== 5572994, Selenium-binding protein in Aedes aegypti ==

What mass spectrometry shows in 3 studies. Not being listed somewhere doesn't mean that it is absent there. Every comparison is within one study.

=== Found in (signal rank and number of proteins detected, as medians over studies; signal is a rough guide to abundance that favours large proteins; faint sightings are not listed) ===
- Aag-2 cells — rank 270 of 1400 (1 study)
- Aag-2 cells (Aedes aegypti with Chikungunya virus) — rank 270 of 1300 (1 study)
- larva — rank 360 of 860 (1 study)
- testis (Aedes aegypti with Wolbachia pipientis) — rank 840 of 2400 (1 study)

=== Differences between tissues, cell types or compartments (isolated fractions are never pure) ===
- early embryo vs testis [Aedes aegypti]: 7.6-fold lower (n=3)